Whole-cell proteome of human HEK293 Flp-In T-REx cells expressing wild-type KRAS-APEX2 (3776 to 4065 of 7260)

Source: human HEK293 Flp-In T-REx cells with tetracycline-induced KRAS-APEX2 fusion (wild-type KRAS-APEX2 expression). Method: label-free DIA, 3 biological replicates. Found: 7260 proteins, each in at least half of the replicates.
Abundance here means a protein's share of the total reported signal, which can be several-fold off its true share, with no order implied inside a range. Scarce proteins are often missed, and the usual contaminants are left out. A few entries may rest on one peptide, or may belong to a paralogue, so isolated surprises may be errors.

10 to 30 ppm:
ABRACL (Costars family protein ABRACL) [Q9P1F3]; ACSL1 (Long-chain-fatty-acid--CoA ligase 1) [P33121]; ADAM9 (Disintegrin and metalloproteinase domain-containing protein 9) [Q13443]; ADGB (Androglobin) [Q8N7X0]; ADPGK (ADP-dependent glucokinase) [Q9BRR6]; AGPAT3 (1-acyl-sn-glycerol-3-phosphate acyltransferase gamma) [Q9NRZ7]; AGRN (Agrin) [O00468]; AGTPBP1 (Cytosolic carboxypeptidase 1) [Q9UPW5].
AMOT (Angiomotin) [Q4VCS5]; ANAPC10 (Anaphase-promoting complex subunit 10) [Q9UM13]; ANAPC2 (Anaphase-promoting complex subunit 2) [Q9UJX6]; ANK3 (Ankyrin-3) [Q12955]; ANKRD17 (Ankyrin repeat domain-containing protein 17) [O75179]; ANKRD30B/ANKRD30A (Ankyrin repeat domain-containing protein 30B) [Q9BXX2]; ARID1B (AT-rich interactive domain-containing protein 1B) [Q8NFD5]; ASRGL1 (Isoaspartyl peptidase/L-asparaginase) [Q7L266].
ATL2 (Atlastin-2) [Q8NHH9]; BABAM2 (BRISC and BRCA1-A complex member 2) [Q9NXR7]; BAZ2A (Bromodomain adjacent to zinc finger domain protein 2A) [Q9UIF9]; BCKDK (Branched-chain alpha-ketoacid dehydrogenase kinase) [O14874]; BCS1L (Mitochondrial chaperone BCS1) [Q9Y276]; BLOC1S5 (Biogenesis of lysosome-related organelles complex 1 subunit 5) [Q8TDH9]; BPGM (Bisphosphoglycerate mutase) [P07738]; BPTF (Nucleosome-remodeling factor subunit BPTF) [Q12830].
C15orf40 (UPF0235 protein C15orf40) [Q8WUR7]; C19orf12 (Protein C19orf12) [Q9NSK7]; C19orf47 (Uncharacterized protein C19orf47) [Q8N9M1]; CAMK4 (Calcium/calmodulin-dependent protein kinase type IV) [Q16566]; CAMLG (Guided entry of tail-anchored proteins factor CAMLG) [P49069]; CARMIL1 (F-actin-uncapping protein LRRC16A) [Q5VZK9]; CASP2 (Caspase-2) [P42575]; CASP8 (Caspase-8) [Q14790].
CBLL1 (E3 ubiquitin-protein ligase Hakai) [Q75N03]; CCDC117 (Coiled-coil domain-containing protein 117) [Q8IWD4]; CCDC17 (Coiled-coil domain-containing protein 17) [Q96LX7]; CCDC22 (Coiled-coil domain-containing protein 22) [O60826]; CCDC9 (Coiled-coil domain-containing protein 9) [Q9Y3X0]; CCDC97 (Coiled-coil domain-containing protein 97) [Q96F63]; CDC27 (Cell division cycle protein 27 homolog) [P30260]; CDC45 (Cell division control protein 45 homolog) [O75419].
CHMP6 (Charged multivesicular body protein 6) [Q96FZ7]; CIAO2A (Cytosolic iron-sulfur assembly component 2A) [Q9H5X1]; CIAO3/NARF (Cytosolic iron-sulfur assembly component 3) [Q9H6Q4]; CISD3 (CDGSH iron-sulfur domain-containing protein 3, mitochondrial) [P0C7P0]; CLGN (Calmegin) [O14967]; CLP1 (Polyribonucleotide 5'-hydroxyl-kinase Clp1) [Q92989]; CLU (Clusterin) [P10909]; CMTM4 (CKLF-like MARVEL transmembrane domain-containing protein 4) [Q8IZR5].
COG6 (Conserved oligomeric Golgi complex subunit 6) [Q9Y2V7]; COMMD2 (COMM domain-containing protein 2) [Q86X83]; COMMD4 (COMM domain-containing protein 4) [Q9H0A8]; CRCP (DNA-directed RNA polymerase III subunit RPC9) [O75575]; CRMP1 (Dihydropyrimidinase-related protein 1) [Q14194]; CSNK1G3 (Casein kinase I isoform gamma-3) [Q9Y6M4]; CTDSPL2 (CTD small phosphatase-like protein 2) [Q05D32]; CTU1 (Cytoplasmic tRNA 2-thiolation protein 1) [Q7Z7A3].
CTU2 (Cytoplasmic tRNA 2-thiolation protein 2) [Q2VPK5]; CUEDC2 (CUE domain-containing protein 2) [Q9H467]; CUSTOS (Protein CUSTOS) [Q96C57]; CXXC1 (CXXC-type zinc finger protein 1) [Q9P0U4]; DCP1A (mRNA-decapping enzyme 1A) [Q9NPI6]; DECR1 (2,4-dienoyl-CoA reductase [(3E)-enoyl-CoA-producing], mitochondrial) [Q16698]; DENND4C (DENN domain-containing protein 4C) [Q5VZ89]; DERA (Deoxyribose-phosphate aldolase) [Q9Y315].
DESI1 (Desumoylating isopeptidase 1) [Q6ICB0]; DHRS11 (Dehydrogenase/reductase SDR family member 11) [Q6UWP2]; DHRS3 (Short-chain dehydrogenase/reductase 3) [O75911]; DMAP1 (DNA methyltransferase 1-associated protein 1) [Q9NPF5]; DNAAF10 (Dynein axonemal assembly factor 10) [Q96MX6]; DNAJC17 (DnaJ homolog subfamily C member 17) [Q9NVM6]; DTL (Denticleless protein homolog) [Q9NZJ0]; DTNA (Dystrobrevin alpha) [Q9Y4J8].
DTWD2 (tRNA-uridine aminocarboxypropyltransferase 2) [Q8NBA8]; DYNLT1 (Dynein light chain Tctex-type 1) [P63172]; EED (Polycomb protein EED) [O75530]; EGFR (Epidermal growth factor receptor) [P00533]; EHMT1 (Histone-lysine N-methyltransferase EHMT1) [Q9H9B1]; ELOVL5 (Very long chain fatty acid elongase 5) [Q9NYP7]; EP300 (Histone acetyltransferase p300) [Q09472]; EPAS1 (Endothelial PAS domain-containing protein 1) [Q99814].
EPHA5/EPHA7/EPHA6 (Ephrin type-A receptor 5) [P54756]; ERO1B (ERO1-like protein beta) [Q86YB8]; ESPL1 (Separin) [Q14674]; ESS2 (Splicing factor ESS-2 homolog) [Q96DF8]; F8A1 (40-kDa huntingtin-associated protein) [P23610]; FAM210A (Protein FAM210A) [Q96ND0]; FAM241B (Protein FAM241B) [Q96D05]; FASTKD5 (FAST kinase domain-containing protein 5, mitochondrial) [Q7L8L6].
FBN2 (Fibrillin-2) [P35556]; FBXO38 (F-box only protein 38) [Q6PIJ6]; FBXO7 (F-box only protein 7) [Q9Y3I1]; FHOD1 (FH1/FH2 domain-containing protein 1) [Q9Y613]; FMC1 (Protein FMC1 homolog) [Q96HJ9]; FYCO1 (FYVE and coiled-coil domain-containing protein 1) [Q9BQS8]; GATA4/GATA6 (Transcription factor GATA-4) [P43694]; GATB (Glutamyl-tRNA(Gln) amidotransferase subunit B, mitochondrial) [O75879].
GEMIN8 (Gem-associated protein 8) [Q9NWZ8]; GLE1 (mRNA export factor GLE1) [Q53GS7]; GNG5/GNG5B (Guanine nucleotide-binding protein G(I)/G(S)/G(O) subunit gamma-5) [P63218]; GOLGA7/GOLGA7B (Golgin subfamily A member 7) [Q7Z5G4]; GOLGB1 (Golgin subfamily B member 1) [Q14789]; GOLIM4 (Golgi integral membrane protein 4) [O00461]; GPR107 (Protein GPR107) [Q5VW38]; GSN (Gelsolin) [P06396].
GTF2A1 (Transcription initiation factor IIA subunit 1) [P52655]; GUK1 (Guanylate kinase) [Q16774]; H1-5 (Histone H1.5) [P16401]; HIF1AN (Hypoxia-inducible factor 1-alpha inhibitor) [Q9NWT6]; HIGD2A (HIG1 domain family member 2A, mitochondrial) [Q9BW72]; HIP1 (Huntingtin-interacting protein 1) [O00291]; HMCES (Abasic site processing protein HMCES) [Q96FZ2]; HMG20A (High mobility group protein 20A) [Q9NP66].
HSD17B8 ((3R)-3-hydroxyacyl-CoA dehydrogenase) [Q92506]; IGF1R (Insulin-like growth factor 1 receptor) [P08069]; INCENP (Inner centromere protein) [Q9NQS7]; ISCU (Iron-sulfur cluster assembly enzyme ISCU) [Q9H1K1]; ISOC2 (Isochorismatase domain-containing protein 2) [Q96AB3]; ISY1 (Pre-mRNA-splicing factor ISY1 homolog) [Q9ULR0]; ITGA4 (Integrin alpha-4) [P13612]; ITGA6 (Integrin alpha-6) [P23229].
KBTBD3 (Kelch repeat and BTB domain-containing protein 3) [Q8NAB2]; KCTD9 (BTB/POZ domain-containing protein KCTD9) [Q7L273]; KIAA2013 (Uncharacterized protein KIAA2013) [Q8IYS2]; KNSTRN (Small kinetochore-associated protein) [Q9Y448]; LAMA5 (Laminin subunit alpha-5) [O15230]; LDB1 (LIM domain-binding protein 1) [Q86U70]; LDLR (Low-density lipoprotein receptor) [P01130]; MAD1L1 (Mitotic spindle assembly checkpoint protein MAD1) [Q9Y6D9].
MAIP1 (m-AAA protease-interacting protein 1, mitochondrial) [Q8WWC4]; MANBAL (Protein MANBAL) [Q9NQG1]; MAOA (Amine oxidase [flavin-containing] A) [P21397]; MDP1 (Magnesium-dependent phosphatase 1) [Q86V88]; METTL13 (eEF1A lysine and N-terminal methyltransferase) [Q8N6R0]; MLH3 (DNA mismatch repair protein Mlh3) [Q9UHC1]; MNAT1 (CDK-activating kinase assembly factor MAT1) [P51948]; MNX1 (Motor neuron and pancreas homeobox protein 1) [P50219].
MOCS2 (Molybdopterin synthase catalytic subunit) [O96007]; MOXD1 (DBH-like monooxygenase protein 1) [Q6UVY6]; MPC1 (Mitochondrial pyruvate carrier 1) [Q9Y5U8]; MPC2 (Mitochondrial pyruvate carrier 2) [O95563]; MPHOSPH10 (U3 small nucleolar ribonucleoprotein protein MPP10) [O00566]; MRM3 (rRNA methyltransferase 3, mitochondrial) [Q9HC36]; MRPL28 (Large ribosomal subunit protein bL28m) [Q13084]; MRPL42 (Large ribosomal subunit protein mL42) [Q9Y6G3].
MT-ND6 (NADH-ubiquinone oxidoreductase chain 6) [P03923]; MTA3 (Metastasis-associated protein MTA3) [Q9BTC8]; MTMR1 (Phosphatidylinositol-3-phosphate phosphatase MTMR1) [Q13613]; MTMR9 (Myotubularin-related protein 9) [Q96QG7]; MYH14 (Myosin-14) [Q7Z406]; MYO18A (Unconventional myosin-XVIIIa) [Q92614]; NAB1 (NGFI-A-binding protein 1) [Q13506]; NBN (Nibrin) [O60934].
NCAPH2 (Condensin-2 complex subunit H2) [Q6IBW4]; NEDD1 (Protein NEDD1) [Q8NHV4]; NF1 (Neurofibromin) [P21359]; NIPA1 (Magnesium transporter NIPA1) [Q7RTP0]; NIPSNAP3A/NIPSNAP3B (Protein NipSnap homolog 3A) [Q9UFN0]; NOL12 (Nucleolar protein 12) [Q9UGY1]; NOPCHAP1 (NOP protein chaperone 1) [Q8N5I9]; NSMCE3 (Non-structural maintenance of chromosomes element 3 homolog) [Q96MG7].
OCIAD2 (OCIA domain-containing protein 2) [Q56VL3]; ORC4 (Origin recognition complex subunit 4) [O43929]; ORC6 (Origin recognition complex subunit 6) [Q9Y5N6]; ORMDL2/ORMDL3/ORMDL1 (ORM1-like protein 2) [Q53FV1]; OSBP2 (Oxysterol-binding protein 2) [Q969R2]; OSBPL11 (Oxysterol-binding protein-related protein 11) [Q9BXB4]; PAAF1 (Proteasomal ATPase-associated factor 1) [Q9BRP4]; PACSIN3 (Protein kinase C and casein kinase substrate in neurons protein 3) [Q9UKS6].
PALM2AKAP2 (PALM2-AKAP2 fusion protein) [Q9Y2D5]; PCNT (Pericentrin) [O95613]; PDE6C (Cone cGMP-specific 3',5'-cyclic phosphodiesterase subunit alpha') [P51160]; PEX11B (Peroxisomal membrane protein 11B) [O96011]; PEX5 (Peroxisomal targeting signal 1 receptor) [P50542]; PGM2L1 (Glucose 1,6-bisphosphate synthase) [Q6PCE3]; PHKG2 (Phosphorylase b kinase gamma catalytic chain, liver/testis isoform) [P15735]; PI4KA (Phosphatidylinositol 4-kinase alpha) [P42356].
PIKFYVE (1-phosphatidylinositol 3-phosphate 5-kinase) [Q9Y2I7]; PLEKHF1 (Pleckstrin homology domain-containing family F member 1) [Q96S99]; PLGRKT (Plasminogen receptor (KT)) [Q9HBL7]; PLPP6 (Polyisoprenoid diphosphate/phosphate phosphohydrolase PLPP6) [Q8IY26]; PNKP (Bifunctional polynucleotide phosphatase/kinase) [Q96T60]; POGLUT2 (Protein O-glucosyltransferase 2) [Q6UW63]; POLR1A (DNA-directed RNA polymerase I subunit RPA1) [O95602]; POLR3B (DNA-directed RNA polymerase III subunit RPC2) [Q9NW08].
PON2 (Serum paraoxonase/arylesterase 2) [Q15165]; PPIC (Peptidyl-prolyl cis-trans isomerase C) [P45877]; PPOX (Protoporphyrinogen oxidase) [P50336]; PPP2R1B (Serine/threonine-protein phosphatase 2A 65 kDa regulatory subunit A beta isoform) [P30154]; PRKRIP1 (PRKR-interacting protein 1) [Q9H875]; PSME4 (Proteasome activator complex subunit 4) [Q14997]; PTGR1 (Prostaglandin reductase 1) [Q14914]; PTPN13 (Tyrosine-protein phosphatase non-receptor type 13) [Q12923].
QRICH1 (Transcriptional regulator QRICH1) [Q2TAL8]; RAB24 (Ras-related protein Rab-24) [Q969Q5]; RAB6B (Ras-related protein Rab-6B) [Q9NRW1]; RABEPK (Rab9 effector protein with kelch motifs) [Q7Z6M1]; RABGAP1 (Rab GTPase-activating protein 1) [Q9Y3P9]; RABGEF1 (Rab5 GDP/GTP exchange factor) [Q9UJ41]; RAD1 (Cell cycle checkpoint protein RAD1) [O60671]; RAD18 (E3 ubiquitin-protein ligase RAD18) [Q9NS91].
RBPJ (Recombining binding protein suppressor of hairless) [Q06330]; RETREG3 (Reticulophagy regulator 3) [Q86VR2]; RING1 (E3 ubiquitin-protein ligase RING1) [Q06587]; RINT1 (RAD50-interacting protein 1) [Q6NUQ1]; RIOK2 (Serine/threonine-protein kinase RIO2) [Q9BVS4]; RIOX2 (Ribosomal oxygenase 2) [Q8IUF8]; RIPOR1 (Rho family-interacting cell polarization regulator 1) [Q6ZS17]; RNF7 (RING-box protein 2) [Q9UBF6].
RRM2B (Ribonucleoside-diphosphate reductase subunit M2 B) [Q7LG56]; SCPEP1 (Retinoid-inducible serine carboxypeptidase) [Q9HB40]; SCYL1 (N-terminal kinase-like protein) [Q96KG9]; SDSL (Serine dehydratase-like) [Q96GA7]; SEC61G (Protein transport protein Sec61 subunit gamma) [P60059]; SFXN4 (Sideroflexin-4) [Q6P4A7]; SGPL1 (Sphingosine-1-phosphate lyase 1) [O95470]; SH3GL2 (Endophilin-A1) [Q99962].
SIRT1 (NAD-dependent protein deacetylase sirtuin-1) [Q96EB6]; SLC19A1 (Reduced folate transporter) [P41440]; SLC25A20 (Mitochondrial carnitine/acylcarnitine carrier protein) [O43772]; SLC38A1 (Sodium-coupled neutral amino acid symporter 1) [Q9H2H9]; SMC6 (Structural maintenance of chromosomes protein 6) [Q96SB8]; SNF8 (Vacuolar-sorting protein SNF8) [Q96H20]; SOAT1 (Sterol O-acyltransferase 1) [P35610]; SPATS2 (Spermatogenesis-associated serine-rich protein 2) [Q86XZ4].
SPATS2L (SPATS2-like protein) [Q9NUQ6]; SPC25 (Kinetochore protein Spc25) [Q9HBM1]; SPCS1 (Signal peptidase complex subunit 1) [Q9Y6A9]; SPTBN2 (Spectrin beta chain, non-erythrocytic 2) [O15020]; SPTLC1 (Serine palmitoyltransferase 1) [O15269]; SPTLC2 (Serine palmitoyltransferase 2) [O15270]; SQSTM1 (Sequestosome-1) [Q13501]; SRCAP (Helicase SRCAP) [Q6ZRS2].
SRFBP1 (Serum response factor-binding protein 1) [Q8NEF9]; SS18 (Protein SSXT) [Q15532]; STAM2 (Signal transducing adapter molecule 2) [O75886]; STK38/STK38L (Serine/threonine-protein kinase 38) [Q15208]; STX16 (Syntaxin-16) [O14662]; STX18 (Syntaxin-18) [Q9P2W9]; STXBP2 (Syntaxin-binding protein 2) [Q15833]; SURF1 (Surfeit locus protein 1) [Q15526].
SYF2 (Pre-mRNA-splicing factor SYF2) [O95926]; TARBP1 (tRNA (guanosine(18)-2'-O)-methyltransferase TARBP1) [Q13395]; TBC1D4 (TBC1 domain family member 4) [O60343]; TCF20 (Transcription factor 20) [Q9UGU0]; TDP2 (Tyrosyl-DNA phosphodiesterase 2) [O95551]; TIMM8B (Mitochondrial import inner membrane translocase subunit Tim8 B) [Q9Y5J9]; TM7SF2 (Delta(14)-sterol reductase TM7SF2) [O76062]; TMEM214 (Transmembrane protein 214) [Q6NUQ4].
TMEM256 (Transmembrane protein 256) [Q8N2U0]; TMF1 (TATA element modulatory factor) [P82094]; TOMM5 (Mitochondrial import receptor subunit TOM5 homolog) [Q8N4H5]; TOR1A (Torsin-1A) [O14656]; TRIM9/TRIM67 (E3 ubiquitin-protein ligase TRIM9) [Q9C026]; TRMT5 (tRNA (guanine(37)-N(1))-methyltransferase) [Q32P41]; TSPYL1 (Testis-specific Y-encoded-like protein 1) [Q9H0U9]; TTC28 (Tetratricopeptide repeat protein 28) [Q96AY4].
TTC5 (Tetratricopeptide repeat protein 5) [Q8N0Z6]; TTF2 (Transcription termination factor 2) [Q9UNY4]; UBE2G1 (Ubiquitin-conjugating enzyme E2 G1) [P62253]; UBE2R2 (Ubiquitin-conjugating enzyme E2 R2) [Q712K3]; UBQLN1 (Ubiquilin-1) [Q9UMX0]; UCKL1 (Uridine-cytidine kinase-like 1) [Q9NWZ5]; UPRT (Uracil phosphoribosyltransferase homolog) [Q96BW1]; URM1 (Ubiquitin-related modifier 1) [Q9BTM9].
USP13 (Ubiquitin carboxyl-terminal hydrolase 13) [Q92995]; USP22 (Ubiquitin carboxyl-terminal hydrolase 22) [Q9UPT9]; VPS13C (Intermembrane lipid transfer protein VPS13C) [Q709C8]; VPS33B (Vacuolar protein sorting-associated protein 33B) [Q9H267]; VPS52 (Vacuolar protein sorting-associated protein 52 homolog) [Q8N1B4]; WARS2 (Tryptophan--tRNA ligase, mitochondrial) [Q9UGM6]; WASHC2A/WASHC2C (WASH complex subunit 2A) [Q641Q2]; WDR41 (WD repeat-containing protein 41) [Q9HAD4].
WDR73 (Integrator complex assembly factor WDR73) [Q6P4I2]; WDR81 (WD repeat-containing protein 81) [Q562E7]; WIPI2 (WD repeat domain phosphoinositide-interacting protein 2) [Q9Y4P8]; XRN1 (5'-3' exoribonuclease 1) [Q8IZH2]; YEATS4 (YEATS domain-containing protein 4) [O95619]; YIF1B (Protein YIF1B) [Q5BJH7]; YIPF3 (Protein YIPF3) [Q9GZM5]; ZC3H13 (Zinc finger CCCH domain-containing protein 13) [Q5T200].
ZC3H7B (Zinc finger CCCH domain-containing protein 7B) [Q9UGR2]; ZCCHC3 (Zinc finger CCHC domain-containing protein 3) [Q9NUD5]; ZFP64 (Zinc finger protein 64) [Q9NTW7]; ZMYM3 (Zinc finger MYM-type protein 3) [Q14202]; ZNF277 (Zinc finger protein 277) [Q9NRM2]; ZNF346 (Zinc finger protein 346) [Q9UL40]; ZNF512B (Zinc finger protein 512B) [Q96KM6]; ZNF830 (Zinc finger protein 830) [Q96NB3].
ZNHIT3 (Zinc finger HIT domain-containing protein 3) [Q15649]; ZWINT (Outer kinetochore KNL1 complex subunit ZWINT) [O95229].